LOC100272772, Monodehydroascorbate reductase 5 mitochondrial, Zea mays

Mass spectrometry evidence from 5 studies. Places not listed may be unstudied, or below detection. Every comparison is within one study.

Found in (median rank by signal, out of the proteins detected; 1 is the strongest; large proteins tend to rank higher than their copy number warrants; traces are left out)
* root	rank 260 of 1700 (4 studies, 71 to 790)
* leaf	rank 600 of 1400 (2 studies, 300 to 890)
* callus	rank 780 of 1400 (1 study)

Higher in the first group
* callus induced from mature embryo (one month) vs mature embryo, in callus induced in culture from mature zygotic embryos of maize Tuxpeño VS-535 vs mature zygotic embryos of maize Tuxpeño VS-535: quantified only in Callus from mature (n=3)